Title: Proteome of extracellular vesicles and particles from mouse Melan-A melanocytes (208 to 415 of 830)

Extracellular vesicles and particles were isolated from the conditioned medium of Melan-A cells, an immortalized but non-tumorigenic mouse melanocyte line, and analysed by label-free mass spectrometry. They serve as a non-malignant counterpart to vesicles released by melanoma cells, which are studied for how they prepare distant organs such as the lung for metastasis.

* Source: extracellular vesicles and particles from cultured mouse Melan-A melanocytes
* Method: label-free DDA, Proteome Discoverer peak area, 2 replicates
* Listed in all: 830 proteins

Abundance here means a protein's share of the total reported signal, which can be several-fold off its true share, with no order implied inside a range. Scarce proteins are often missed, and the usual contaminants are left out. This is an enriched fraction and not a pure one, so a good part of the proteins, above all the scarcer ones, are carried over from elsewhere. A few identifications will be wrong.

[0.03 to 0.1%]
* Acp1
* Actr2
* Actr3
* Adsl
* Agl
* Aldh16a1
* Aldh1a1
* Aldh1a7
* Aldh8a1
* Aldoc
* Angptl2
* Anxa5
* Arf4
* Arf5
* Arpc4
* Atp1b3
* Atp6v1a
* Atp6v1b2
* Bace2
* Bgn
* Brox
* Calm1
* Calr
* Capza1
* Cat
* Cct2
* Cct3
* Cct4
* Cct6a
* Cct8
* Ckb
* Cmbl
* Cndp2
* Dhfr
* Dip2b
* Dpp3
* Dync1h1
* Dynll1
* Dynll2
* Eif4a1
* Eif4a2
* Eml2
* Eprs1
* Ext2
* Fasn
* Ganab
* Gfpt1
* Gm10110
* Gpc1
* Gpr137b
* Gstp2
* Hexb
* Hgd
* Hmgcs1
* Hpd
* Hras
* Hspa13
* Hspb1
* Idh1
* Ifitm2
* Iqgap1
* Itga6
* Itgav
* Itm2c
* Kirrel1
* Kpnb1
* Ldlr
* Lgals3bp
* Lmbrd1
* Lypla1
* Mapk1
* Mapre1
* Mpzl1
* Myl6
* Nap1l1
* Nat2
* Nbeal2
* Ncam1
* Nid1
* Npc1
* Ola1
* Omd
* Otub1
* Oxsr1
* P4ha1
* Pabpc1
* Parva
* Pcdhga1
* Pcdhgb2
* Pcdhgb5
* Pcdhgc3
* Pcolce
* Pdia3
* Pepd
* Pfas
* Pfkl
* Pfkm
* Pfkp
* Plek
* Plod1
* Plxnb2
* Postn
* Ppp2r1a
* Prkar1a
* Prkar2a
* Psap
* Psmc4
* Psmc5
* Psmc6
* Psmd11
* Ptgr2
* Pttg1ip
* Rab10
* Rab12
* Rab14
* Rab39b
* Rab43
* Rab5a
* Rab5b
* Rab6a
* Rab8a
* Rab8b
* Rap2c
* Rars1
* Rpsa
* Serpinh1
* Slc12a2
* Slc12a7
* Slc1a5
* Slc45a2
* Slc7a1
* Stx12
* Tgfbr2
* Timp3
* Tm9sf2
* Tmem176a
* Tpt1
* Tspan9
* Tyr
* Ube2d3
* Ubl3
* Uroc1
* Vasp
* Vcl
* Vps37b
* Vps4b
* Xpnpep1

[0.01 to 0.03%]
* Actn4
* Akr1e1
* Angptl3
* Anxa11
* Arrdc1
* Atp6v0a1
* Clic4
* Coro6
* Dpysl2
* Dstn
* Ehd4
* Eif4a3
* Eif5a
* Fhl1
* Fzd7
* G6pdx
* Glod4
* Glrx3
* Gmppb
* Gng12
* Golga7
* Haao
* Iqgap2
* Itgb3
* Lyn
* Man2a1
* Mat2a
* Mdh1
* Mfap4
* Mif
* Mmp14
* Nans
* Nbea
* Paics
* Pcbp2
* Pls3
* Pmm2
* Ppp2ca
* Prkaca
* Prkacb
* Psmc2
* Psmc3
* Psmd12
* Ptges3
* Ptprf
* Pxdn
* Rab5c
* Rnf128
* Sars1
* Sept2
* Shmt1
* Snx12
* Snx3
* St13
* Tmem55b
* Tollip
* Uap1
* Uba6
* Vps35
* Vps4a
* Wwp2